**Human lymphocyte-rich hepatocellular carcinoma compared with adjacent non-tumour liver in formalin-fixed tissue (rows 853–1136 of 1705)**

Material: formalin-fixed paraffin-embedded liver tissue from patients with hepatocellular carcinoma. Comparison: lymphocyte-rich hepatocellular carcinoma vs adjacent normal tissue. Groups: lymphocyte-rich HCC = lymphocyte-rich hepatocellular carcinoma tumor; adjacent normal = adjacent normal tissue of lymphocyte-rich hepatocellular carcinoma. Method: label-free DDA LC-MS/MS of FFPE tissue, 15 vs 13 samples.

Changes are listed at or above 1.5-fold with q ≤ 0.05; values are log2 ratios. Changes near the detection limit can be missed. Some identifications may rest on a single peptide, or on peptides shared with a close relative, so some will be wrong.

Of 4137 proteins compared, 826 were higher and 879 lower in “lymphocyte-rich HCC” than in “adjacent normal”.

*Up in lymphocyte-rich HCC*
gene	accession	log2 ratio
CASP3	P42574	+1.0
PUF60	Q9UHX1	+1.0
LMNB1	P20700	+1.0
NEMF	O60524	+1.0
SH3GLB1	Q9Y371	+1.0
CUL3	Q13618	+1.0
LGALS3	P17931	+1.0
SSRP1	Q08945	+1.0
YWHAZ	P63104	+1.0
ADGRE5	P48960	+1.0
GNB1L	Q9BYB4	+1.0
NAP1L4	Q99733	+1.0
CHLSN	Q9BRJ6	+1.0
IGHV3-7	P01780	+1.0
RALY	Q9UKM9	+1.0
LARS1	Q9P2J5	+1.0
OGT	O15294	+1.0
DSTN	P60981	+1.0
SMARCE1	Q969G3	+1.0
GNA13	Q14344	+1.0
RBM5	P52756	+1.0
XRCC5	P13010	+1.0
CGGBP1	Q9UFW8	+1.0
YLPM1	P49750	+1.0
TPM4	P67936	+1.0
VIL1	P09327	+1.0
GMPS	P49915	+1.0
SUMO1P1	G2XKQ0	+1.0
ARHGAP25	P42331	+1.0
COL1A1	P02452	+0.9
SET	Q01105	+0.9
STAT2	P52630	+0.9
AP3S1	Q92572	+0.9
PDLIM7	Q9NR12	+0.9
ASPN	Q9BXN1	+0.9
PSMB10	P40306	+0.9
CHD4	Q14839	+0.9
NCSTN	Q92542	+0.9
L2HGDH	Q9H9P8	+0.9
CCAR2	Q8N163	+0.9
GPX3	P22352	+0.9
TEX10	Q9NXF1	+0.9
DDX21	Q9NR30	+0.9
STXBP2	Q15833	+0.9
NCBP1	Q09161	+0.9
PHPT1	Q9NRX4	+0.9
TBC1D10C	Q8IV04	+0.9
MRPS25	P82663	+0.9
PARP1	P09874	+0.9
TBCC	Q15814	+0.9
BCAM	P50895	+0.9
NONO	Q15233	+0.9
VWA5A	O00534	+0.9
MATR3	P43243	+0.9
EWSR1	Q01844	+0.9
ECPAS	Q5VYK3	+0.9
NUB1	Q9Y5A7	+0.9
RPA2	P15927	+0.9
ABI3	Q9P2A4	+0.9
GIMAP4	Q9NUV9	+0.9
TOMM34	Q15785	+0.9
CPD	O75976	+0.9
CPSF1	Q10570	+0.9
SPCS3	P61009	+0.9
RUVBL2	Q9Y230	+0.9
SASH3	O75995	+0.9
SUN2	Q9UH99	+0.9
ICAM1	P05362	+0.9
HNRNPD	Q14103	+0.9
PPP3CB	P16298	+0.9
GSPT1	P15170	+0.9
QKI	Q96PU8	+0.9
SEC23B	Q15437	+0.9
PRP4K	Q13523	+0.9
HNRNPAB	Q99729	+0.9
SNX27	Q96L92	+0.9
ALDOA	P04075	+0.9
SERPINB8	P50452	+0.9
UBTF	P17480	+0.9
TMEM43	Q9BTV4	+0.9
APH1A	Q96BI3	+0.9
RBM12	Q9NTZ6	+0.9
OGFR	Q9NZT2	+0.9
MRPL37	Q9BZE1	+0.9
CHTOP	Q9Y3Y2	+0.9
DIS3	Q9Y2L1	+0.9
SSB	P05455	+0.9
GTF3C1	Q12789	+0.9
POTEKP	Q9BYX7	+0.9
ARHGEF1	Q92888	+0.9
CNIH4	Q9P003	+0.9
NSUN5	Q96P11	+0.9
SERPINH1	P50454	+0.9
SRP14	P37108	+0.9
MRPL48	Q96GC5	+0.9
FKBP1A	P62942	+0.9
STK10	O94804	+0.9
CPSF4	O95639	+0.9
RUVBL1	Q9Y265	+0.9
CTNNBL1	Q8WYA6	+0.9
ANXA2	P07355	+0.9
PHC2	Q8IXK0	+0.9
ENPP4	Q9Y6X5	+0.9
SRSF11	Q05519	+0.9
ME2	P23368	+0.9
CNN2	Q99439	+0.9
RRM2	P31350	+0.9
PTPN6	P29350	+0.9
NPEPL1	Q8NDH3	+0.8
SMAD9	O15198	+0.8
NIPSNAP2	O75323	+0.8
MAPRE1	Q15691	+0.8
WIZ	O95785	+0.8
HNRNPU	Q00839	+0.8
WDR43	Q15061	+0.8
ARHGAP9	Q9BRR9	+0.8
TM9SF4	Q92544	+0.8
UBXN1	Q04323	+0.8
SRA1	Q9HD15	+0.8
SRSF9	Q13242	+0.8
FUS	P35637	+0.8
EIF4G2	P78344	+0.8
RPA1	P27694	+0.8
BANF1	O75531	+0.8
ILF3	Q12906	+0.8
SNRNP200	O75643	+0.8
RIGI	O95786	+0.8
HNRNPA3	P51991	+0.8
XRCC6	P12956	+0.8
EIF3M	Q7L2H7	+0.8
U2SURP	O15042	+0.8
MSN	P26038	+0.8
CIRBP	Q14011	+0.8
TRB	P0DTU4	+0.8
PCID2	Q5JVF3	+0.8
TARDBP	Q13148	+0.8
GRB2	P62993	+0.8
PALLD	Q8WX93	+0.8
RBMX	P38159	+0.8
THEM4	Q5T1C6	+0.8
KPNA2	P52292	+0.8
ILKAP	Q9H0C8	+0.8

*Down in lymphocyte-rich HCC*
gene	accession	log2 ratio
CD276	Q5ZPR3	-1.1
QDPR	P09417	-1.0
ARNT	P27540	-1.0
SPR	P35270	-1.0
OGDHL	Q9ULD0	-1.0
CRYZ	Q08257	-1.0
ACAA1	P09110	-1.0
ENDOG	Q14249	-1.0
ERLIN1	O75477	-1.0
SELENBP1	Q13228	-1.0
EARS2	Q5JPH6	-1.0
MPDZ	O75970	-1.0
MPST	P25325	-1.0
ARHGEF5	Q12774	-1.0
GCHFR	P30047	-1.0
WASHC2A	Q641Q2	-1.0
CYP1A2	P05177	-1.0
DNAJC3	Q13217	-1.0
ACSL5	Q9ULC5	-1.0
PEX11G	Q96HA9	-1.0
PCDHGC4	Q9Y5F7	-1.0
HSD17B8	Q92506	-1.0
PEBP1	P30086	-1.0
RDH11	Q8TC12	-1.0
GOT1	P17174	-1.0
MYO1B	O43795	-1.0
OTC	P00480	-1.0
GLUD1	P00367	-1.0
RILP	Q96NA2	-1.0
ST14	Q9Y5Y6	-1.0
BCKDK	O14874	-1.0
CAT	P04040	-1.0
COPZ1	P61923	-1.0
ATP5ME	P56385	-1.0
PCYOX1	Q9UHG3	-1.0
CRAT	P43155	-1.0
RPL35	P42766	-1.0
EI24	O14681	-1.0
GALK1	P51570	-1.0
SULT1A4	P0DMN0	-1.0
MTARC2	Q969Z3	-1.0
AFM	P43652	-1.0
SLC25A13	Q9UJS0	-1.0
SDHB	P21912	-1.0
PDSS2	Q86YH6	-1.0
FDX2	Q6P4F2	-1.0
CDC42EP4	Q9H3Q1	-1.0
TIMM8A	O60220	-1.0
APOOL	Q6UXV4	-1.0
ECHDC3	Q96DC8	-1.0
C11orf54	Q9H0W9	-1.0
CYP3A4	P08684	-1.0
PSMB6	P28072	-1.0
BCKDHA	P12694	-1.0
SIAE	Q9HAT2	-1.0
NUDT9	Q9BW91	-1.0
SYNJ2BP	P57105	-1.0
ZNF22	P17026	-1.0
NAA20	P61599	-1.0
MTX1	Q13505	-1.0
MMUT	P22033	-1.0
PGRMC1	O00264	-1.0
EPHX1	P07099	-1.0
FN3K	Q9H479	-1.0
HDAC6	Q9UBN7	-1.0
FGL1	Q08830	-1.0
ADH5	P11766	-1.0
BLVRB	P30043	-1.0
ADI1	Q9BV57	-1.0
AK3	Q9UIJ7	-1.0
KIF13B	Q9NQT8	-1.0
MANBA	O00462	-1.0
SUPV3L1	Q8IYB8	-1.0
HAO2	Q9NYQ3	-1.0
PHKB	Q93100	-1.0
ELOA	Q14241	-1.0
DECR1	Q16698	-1.0
MOCOS	Q96EN8	-0.9
HMGCS1	Q01581	-0.9
GATM	P50440	-0.9
DICER1	Q9UPY3	-0.9
IDH1	O75874	-0.9
MCCC1	Q96RQ3	-0.9
MCCC2	Q9HCC0	-0.9
PAFAH2	Q99487	-0.9
UGT1A6	P19224	-0.9
CYP2B6	P20813	-0.9
ACOX2	Q99424	-0.9
MGLL	Q99685	-0.9
ATP5F1C	P36542	-0.9
ASNS	P08243	-0.9
CCDC51	Q96ER9	-0.9
NBN	O60934	-0.9
HP	P00738	-0.9
SCARB1	Q8WTV0	-0.9
LHPP	Q9H008	-0.9
SCLY	Q96I15	-0.9
GNG2	P59768	-0.9
MLYCD	O95822	-0.9
KBTBD11	O94819	-0.9
SAT2	Q96F10	-0.9
POR	P16435	-0.9
PARP4	Q9UKK3	-0.9
SORBS2	O94875	-0.9
PHYHD1	Q5SRE7	-0.9
MAN2C1	Q9NTJ4	-0.9
HSDL2	Q6YN16	-0.9
CLEC4G	Q6UXB4	-0.9
APOC2	P02655	-0.9
NUBPL	Q8TB37	-0.9
SLC39A14	Q15043	-0.9
MAT1A	Q00266	-0.9
MTCH2	Q9Y6C9	-0.9
MOGS	Q13724	-0.9
CBR1	P16152	-0.9
EEA1	Q15075	-0.9
HIBADH	P31937	-0.9
ECHDC2	Q86YB7	-0.9
PC	P11498	-0.9
DPYD	Q12882	-0.9
FMO5	P49326	-0.9
STBD1	O95210	-0.9
HEBP1	Q9NRV9	-0.9
ADHFE1	Q8IWW8	-0.9
MAVS	Q7Z434	-0.9
SURF4	O15260	-0.9
SNTB1	Q13884	-0.9
SLCO1B1	Q9Y6L6	-0.9
CAPN5	O15484	-0.9
COQ8A	Q8NI60	-0.9
DCAF11	Q8TEB1	-0.9
THNSL1	Q8IYQ7	-0.9
F7	P08709	-0.9
UQCRFS1	P47985	-0.9
SFXN1	Q9H9B4	-0.9
HINT2	Q9BX68	-0.9
CYP4A22	Q5TCH4	-0.9
CYP4V2	Q6ZWL3	-0.9
RPL27	P61353	-0.9
TPP2	P29144	-0.9
NDUFB3	O43676	-0.9
DBI	P07108	-0.9